# Ribose 5-phosphate

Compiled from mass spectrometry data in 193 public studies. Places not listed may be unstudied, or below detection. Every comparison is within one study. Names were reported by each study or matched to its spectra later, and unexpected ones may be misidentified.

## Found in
- liver (Mus musculus): 15 studies
- blood plasma (Homo sapiens): 9 studies
- blood plasma (Mus musculus): 8 studies
- blood serum (Mus musculus): 8 studies
- infected red blood cells (Plasmodium falciparum with Homo sapiens): 8 studies
- heart (Mus musculus): 7 studies
- cultured cells (Escherichia coli): 6 studies
- liver (Homo sapiens): 4 studies
- blood serum (Homo sapiens): 4 studies
- brain (Mus musculus): 4 studies
- lung (Mus musculus): 4 studies
- liver (Rattus norvegicus): 4 studies
- red blood cells (Homo sapiens): 3 studies
- HEK293 cells (Homo sapiens): 3 studies
- kidney (Mus musculus): 3 studies
- bone marrow-derived macrophages (Mus musculus): 3 studies
- hippocampus (Rattus norvegicus): 3 studies
- skeletal muscle (Bos taurus): 2 studies
- L1 larva (Caenorhabditis elegans): 2 studies
- liver (Danio rerio): 2 studies
- urine (Homo sapiens): 2 studies
- PC-3 cells (Homo sapiens): 2 studies
- A549 cells (Homo sapiens): 2 studies
- SEM cells (Homo sapiens): 2 studies
- HEK293T cells (Homo sapiens): 2 studies
- MDA-MB-231 cells (Homo sapiens): 2 studies
- CD8+ T cells (Mus musculus): 2 studies
- retina (Mus musculus): 2 studies
- hippocampus (Mus musculus): 2 studies
- cortex (Mus musculus): 2 studies
- frontal cortex (Mus musculus): 2 studies
- heart (Rattus norvegicus): 2 studies
- cultured cells (Saccharomyces cerevisiae): 2 studies
- sea ice (microbial community): 2 studies
- cultured cells (Acinetobacter johnsonii): 1 study
- cultured cells (Acinetobacter radioresistens): 1 study
- inflorescence (Arabidopsis thaliana): 1 study
- leaf (Arabidopsis thaliana): 1 study
- root (Arabidopsis thaliana): 1 study
- cultured cells (Auxenochlorella protothecoides): 1 study
- merozoites (Babesia divergens): 1 study
- cultured cells (Bacillus subtilis): 1 study
- blood plasma (Bos taurus): 1 study
- uterine fluid (Bos taurus): 1 study
- root (Brassica napus with Plasmodiophora brassicae): 1 study
- whole animal (Caenorhabditis elegans): 1 study
- protonema (Ceratodon purpureus): 1 study
- brain (Danio rerio): 1 study
- eye (Danio rerio): 1 study
- fin (Danio rerio): 1 study
- heart (Danio rerio): 1 study
- intestine (Danio rerio): 1 study
- muscle (Danio rerio): 1 study
- blood serum (Danio rerio): 1 study
- whole body (Drosophila melanogaster): 1 study
- larva (Drosophila melanogaster): 1 study
- whole body (Drosophila pseudoobscura): 1 study
- whole body (Drosophila sechellia): 1 study
- whole body (Drosophila simulans): 1 study
- pancreas (Homo sapiens): 1 study
- AML cell lines (Homo sapiens): 1 study
- melanoma cells (Homo sapiens): 1 study
- prostate (Homo sapiens): 1 study
- HepG2 cells (Homo sapiens): 1 study
- cord blood plasma (Homo sapiens): 1 study
- breast milk (Homo sapiens): 1 study
- cerebrospinal fluid (Homo sapiens): 1 study
- 8988T cells (Homo sapiens): 1 study
- HaCaT cells (Homo sapiens): 1 study
- U2OS cells (Homo sapiens): 1 study
- brain organoids (Homo sapiens): 1 study
- monocyte-derived macrophages (Homo sapiens): 1 study
- monocyte-derived macrophages (Homo sapiens with Leishmania donovani): 1 study
- MOLM-13 cells (Homo sapiens): 1 study
- midbrain organoids (Homo sapiens): 1 study
- A549 cells (Homo sapiens with Rickettsia parkeri): 1 study
- SGBS adipocytes (Homo sapiens): 1 study
- colorectal cancer cells (Homo sapiens): 1 study
- rectal tumor (Homo sapiens): 1 study
- KURAMOCHI cells (Homo sapiens): 1 study
- cortical organoids (Homo sapiens): 1 study
- primary tumor (Homo sapiens): 1 study
- metastatic tumor (Homo sapiens): 1 study
- JHOC-5 cells (Homo sapiens): 1 study
- pulmonary artery smooth muscle cells (Homo sapiens): 1 study
- iPSC-derived microglia (Homo sapiens): 1 study
- red blood cells (Homo sapiens with Plasmodium falciparum): 1 study
- CAL-51 cells (Homo sapiens): 1 study
- red blood cells (Homo sapiens with Babesia divergens): 1 study
- IMR-90 cells (Homo sapiens): 1 study
- left ventricle (Homo sapiens): 1 study
- right atrium (Homo sapiens): 1 study
- right ventricle (Homo sapiens): 1 study
- cerebellum (Homo sapiens): 1 study
- neural progenitor cells (Homo sapiens): 1 study
- iPSC-derived forebrain neurons (Homo sapiens): 1 study
- NALM-6 cells (Homo sapiens): 1 study
- cultured cells (Mortierella alpina): 1 study
- bone marrow (Mus musculus): 1 study
- hindbrain (Mus musculus): 1 study
- tumor interstitial fluid (Mus musculus): 1 study
- gastrocnemius muscle (Mus musculus): 1 study
- kidney cortex (Mus musculus): 1 study
- cecal contents (Mus musculus): 1 study
- skeletal muscle (Mus musculus): 1 study
- blood serum (Mus musculus with Bacteroides thetaiotaomicron): 1 study
- blood serum (Mus musculus with Clostridium sporogenes): 1 study
- blood serum (Mus musculus with Citrobacter portucalensis): 1 study
- podocytes (Mus musculus): 1 study
- stress erythroid progenitors (Mus musculus): 1 study
- cerebrospinal fluid (Mus musculus): 1 study
- dorsal vagal complex (Mus musculus): 1 study
- dorsal root ganglion (Mus musculus): 1 study
- HY19636 cells (Mus musculus): 1 study
- spleen B cells (Mus musculus): 1 study
- small intestine (Mus musculus): 1 study
- quadriceps muscle (Mus musculus): 1 study
- feces (Mus musculus): 1 study
- extensor digitorum longus muscle (Mus musculus): 1 study
- soleus muscle (Mus musculus): 1 study
- lung tumor-derived cell lines (Mus musculus): 1 study
- brown adipose tissue (Mus musculus): 1 study
- MPNST cell lines (Mus musculus): 1 study
- 3T3-L1 cells (Mus musculus): 1 study
- astrocytes (Mus musculus): 1 study
- bone marrow-derived macrophages (Mus musculus with Mycobacterium tuberculosis): 1 study
- colon (Mus musculus): 1 study
- infected red blood cells (Plasmodium falciparum): 1 study
- cultured cells (Porphyromonas gingivalis): 1 study
- blood serum (Rattus norvegicus): 1 study
- esophageal epithelium (Rattus norvegicus): 1 study
- kidney (Rattus norvegicus): 1 study
- lung (Rattus norvegicus): 1 study
- brown adipose tissue (Rattus norvegicus): 1 study
- white adipose tissue (Rattus norvegicus): 1 study
- bone mesenchymal stem cells (Rattus norvegicus): 1 study
- cultured cells (Salmonella enterica): 1 study
- cultured cells (Staphylococcus aureus): 1 study
- cultured cells (Trypanosoma brucei brucei): 1 study
- tadpole (Xenopus tropicalis): 1 study
- whole tadpole (Xenopus tropicalis): 1 study
- kernel (Zea mays): 1 study
- leaf (Zea mays): 1 study
- leaf (Zea mays with Cochliobolus heterostrophus): 1 study
- cecal microbiota (microbial community): 1 study
- open ocean surface seawater (microbial community): 1 study
- seawater (microbial community): 1 study

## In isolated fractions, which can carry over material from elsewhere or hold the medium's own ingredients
- skeletal muscle, mitochondrial matrix (Mus musculus): 2 studies
- skeletal muscle, extramitochondrial buffer (Mus musculus): 2 studies
- cultured cells, culture medium (Acinetobacter johnsonii): 1 study
- cultured cells, culture medium (Acinetobacter radioresistens): 1 study
- cultured cells, culture medium (Escherichia coli): 1 study
- erythrocyte culture medium, culture medium (Homo sapiens): 1 study
- erythrocyte culture medium, culture medium (Homo sapiens with Babesia divergens): 1 study
- skeletal muscle, mitochondria (Mus musculus): 1 study
- reactor water, culture medium (microbial community): 1 study

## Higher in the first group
- E. lenta AB12n2 colonization vs germ-free [serum of gnotobiotic male C57BL/6J mice]: 2.4-fold (n=4)
- LPS (24 h) vs untreated, in wild type [mouse bone marrow-derived macrophages]: 1.6-fold (n=5)
- conventional microbiota vs germ-free [cecal contents of adult male Swiss Webster mice]: 4-fold (n=3)
- ridA knockout vs wild type [Salmonella enterica cells grown in M9 minimal medium]: 1.9-fold (n=6)
- ridA Rid2 Rid7 triple knockout vs wild type [Salmonella enterica cells grown in M9 minimal medium]: 2.3-fold (n=6)
- VISA mutant 3 vs parent strain MM66 [cells of Staphylococcus aureus hVISA strain MM66]: 2.3-fold (n=3)
- ccpA mutant vs wild type, 3 h [Staphylococcus aureus UAMS-1 cells grown in TSB with 14 mM glucose]: 1.7-fold (n=3)
- 0.15 mM MnCl2 vs untreated [Bacillus subtilis CU1065 cells grown in LB]: 2-fold (n=3)
- 0.15 mM MnCl2 for 60 min vs untreated, yqgC sodA deletion [Bacillus subtilis CU1065 cells grown in LB]: 5.8-fold (n=3)
- Babesia divergens infection vs uninfected [culture supernatant of human A+ erythrocyte cultures]: 4.4-fold (n=5)
- conventional microbiota vs germ-free [feces of adult male Swiss Webster mice]: 3.3-fold (n=3)
- daytime feeding vs night feeding, collected at ZT23 [heart of adult male C57BL/6 mice]: 1.7-fold (n=3)
- fluid shear stress (10 pulses) vs unsheared suspension control [human MDA-MB-231 breast cancer cells]: 1.9-fold (n=4)
- BCS copper chelation (6-8 days) vs vehicle [human NALM6 B-cell acute lymphoblastic leukemia cells]: 6.2-fold (n=3)
- 18:00 vs 06:00 sampling time [particulate microbial community from surface seawater (15 m) of the North Pacific Subtropical Gyre]: 2.4-fold (n=21)
- Pgc1-alpha overexpression vs Tug1 knockdown alone [differentiated mouse podocyte cell line cells]: 2.4-fold (n=3)
- BCS copper chelation (6-8 days) vs vehicle [human SEM B-cell acute lymphoblastic leukemia cells]: 1.6-fold (n=3)
- 6-mercaptopurine (24 h) vs none, both with BCS [human SEM B-cell acute lymphoblastic leukemia cells]: 1.8-fold (n=3)
- rosiglitazone vs no rosiglitazone, both with GW9662 [human SGBS cells differentiated into adipocytes in culture (intracellular extracts)]: 1.6-fold (n=4)
- rosiglitazone vs untreated differentiation [human SGBS cells differentiated in culture into adipocytes]: 10-fold (n=4)
- nitrogen deficiency vs nitrogen sufficient, both well watered [shoots of Arabidopsis thaliana accession Bur-0]: 2.3-fold (n=7)
- nitrogen deficiency vs nitrogen sufficient, both well watered [shoots of Arabidopsis thaliana accession Cvi-0]: 1.6-fold (n=7)

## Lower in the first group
- 5-FU vs untreated, in tumor-bearing mice [blood plasma of BALB/c mice]: 2.1-fold (n=6)
- galactose vs glucose as sole sugar source [Mycobacterium tuberculosis-infected bone marrow-derived macrophages from C57BL/6 mice, differentiated in culture with M-CSF]: 1.6-fold (n=3)
- BPTES@MNT-coated titanium vs plain titanium [primary bone mesenchymal stem cells of young male rats cultured on titanium substrates]: 1.6-fold (n=3)
- BPTES@MNT/PGA-coated titanium vs plain titanium [primary bone mesenchymal stem cells of young male rats cultured on titanium substrates]: 2.1-fold (n=3)
- G6pd knockout vs G6pd control [activated splenic naive CD8+ T cells from male C57BL/6J mice, cultured with anti-CD3, anti-CD28 and IL-2 for 24 h]: 6.5-fold (n=3)
- Pgd knockout vs Pgd flox/flox control [activated splenic CD8+ T cells from mice, cultured 24 h with anti-CD3, anti-CD28 and IL-2]: 3.1-fold (n=3)
- intestinal epithelium-specific TIGAR knockout vs wild type, both with DSS [colon tissue of TIGAR-floxed mice]: 1.9-fold (n=3)
- rapamycin vs DMSO, wild-type [Saccharomyces cerevisiae cells grown in YPAD medium]: 2.3-fold (n=4)
- gem1 knockout vs wild-type, both DMSO [Saccharomyces cerevisiae cells grown in YPAD medium]: 1.8-fold (n=4)
- spent medium after 24 h with cells vs unspent medium, in TIFM [Tumor Interstitial Fluid Medium (TIFM) for culturing mouse pancreatic ductal adenocarcinoma cells]: 3.3-fold (n=6)
- DON vs untreated [HY19636 mouse pancreatic ductal adenocarcinoma cells]: 1.8-fold (n=3)
- DRP-104 vs untreated [HY19636 mouse pancreatic ductal adenocarcinoma cells]: 2.1-fold (n=3)
- prenatal rapamycin vs vehicle in Tsc1 knockout [kidneys of newborn (P0) mice]: 1.8-fold (n=5)
- low-nutrient diet vs standard diet, in control larvae [whole wandering third-instar larvae of Drosophila melanogaster carrying daGAL4 driver only]: 2.1-fold (n=5)
- daytime feeding vs night feeding, collected at ZT11 [liver of adult male C57BL/6 mice]: 1.8-fold (n=3)
- high-fat diet with 1.5% BHA vs high-fat diet alone [liver of adult male and female C57BL/6J mice]: 1.6-fold (n=14)
- db/db vs WT, both exposed to room air [lungs of 10-week-old female db/db mice vs lungs of 10-week-old female WT C57BL/6J mice]: 1.8-fold (n=8)
- hyperoxia (>95% O2) vs room air, saline-treated [lungs of adult female C57BL/6 mice]: 2.4-fold (n=3)
- Leishmania donovani infection (36 h) vs uninfected [human monocyte-derived macrophages differentiated with M-CSF]: 4.8-fold (n=5)
- primary fibrolamellar carcinoma vs adjacent non-malignant liver [tumor tissue from people with fibrolamellar carcinoma vs liver tissue from people]: 3.3-fold (n=6)
- Babesia divergens infection vs uninfected [human A+ erythrocyte cultures (pellets)]: 6.2-fold (n=4)
- cows with metritis vs matched cows without metritis, on the day of metritis diagnosis [uterine fluid of Holstein dairy cows]: 2.8-fold (n=52)
- human IMPDH2 S160del overexpression vs uninjected [whole stage 41 Xenopus tropicalis tadpoles]: 1.6-fold (n=5)

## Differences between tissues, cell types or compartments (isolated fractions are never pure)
- tumor interstitial fluid vs plasma [Mus musculus]: 11-fold higher (n=14)